== Them4 (Acyl-coenzyme A thioesterase THEM4), Rattus norvegicus ==

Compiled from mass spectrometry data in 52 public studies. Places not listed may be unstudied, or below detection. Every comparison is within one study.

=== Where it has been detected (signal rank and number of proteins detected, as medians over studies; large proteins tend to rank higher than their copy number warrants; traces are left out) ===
  cerebral cortex  rank 650 of 3900 (1 study)
  frontal cortex  rank 930 of 5800 (2 studies, 880 to 980)
  spinal cord  rank 1100 of 5500 (4 studies, 730 to 1800)
  lateral septum  rank 950 of 3800 (1 study)
  spermatids  rank 1000 of 4200 (1 study)
  spermatocytes  rank 1100 of 4300 (1 study)
  heart  rank 1200 of 4200 (9 studies, middle half 1100 to 1500)
  heart left ventricle  rank 1100 of 3300 (4 studies, 890 to 1600)
  medial prefrontal cortex  rank 1400 of 4500 (1 study)
  nucleus accumbens  rank 1700 of 5900 (2 studies, 1300 to 2000)
  hippocampus  rank 1400 of 4000 (9 studies, middle half 960 to 1400)
  testis  rank 1200 of 2900 (3 studies, 1200 to 3700)
  brain  rank 1300 of 3100 (8 studies, middle half 960 to 1500)
  spinal dorsal horn  rank 970 of 1700 (1 study)
  right ventricle  rank 1800 of 5300 (1 study)
  left ventricle  rank 1900 of 5400 (1 study)
  visual cortex  rank 1200 of 1900 (1 study)
  neocortex  rank 1500 of 3300 (1 study)
  medial amygdala  rank 1800 of 4500 (1 study)
  Sertoli cells  rank 2000 of 4400 (1 study)
  cerebellar white matter  rank 2100 of 4900 (1 study)
  right atrium  rank 2500 of 5700 (1 study)
  left atrium  rank 2500 of 5600 (1 study)
  cerebellum molecular layer  rank 2400 of 5100 (1 study)
  kidney tubules  rank 2700 of 5900 (1 study)
  atrial cardiomyocytes  rank 2600 of 4400 (1 study)
  kidney  rank 3600 of 7600 (2 studies, 2400 to 4700)
  glomerulus  rank 3500 of 6200 (1 study)
  cardiomyocytes  rank 3400 of 5500 (1 study)
  neurointermediate lobe of pituitary  rank 4100 of 7400 (2 studies, 3500 to 4600)

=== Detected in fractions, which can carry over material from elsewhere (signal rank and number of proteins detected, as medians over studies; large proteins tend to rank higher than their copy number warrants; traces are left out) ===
  frontal cortex, synaptosomes  rank 510 of 6700 (1 study)
  prefrontal cortex, synaptosomes  rank 480 of 1800 (1 study)

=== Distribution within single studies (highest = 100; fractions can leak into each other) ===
  brain 100, heart 61, testis 31, skeletal muscle 15, down to kidney 6

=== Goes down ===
  neonatal rat ventricular myocytes in culture; Tbx18 transduction vs GFP transduction: 1.4-fold (n=5)

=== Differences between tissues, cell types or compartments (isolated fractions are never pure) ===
  Rattus norvegicus; brain vs liver: quantified only in brain (n=3)
  Rattus norvegicus; liver vs brain: 28-fold lower (n=8, technical repeats)
  heart tissue of rats; right atrium vs right ventricle: 1.9-fold lower (n=3)
  Rattus norvegicus; skeletal muscle vs heart: 3.4-fold lower (n=8, technical repeats)
  Rattus norvegicus; testis vs liver, both fresh frozen: quantified only in testis frozen (n=4)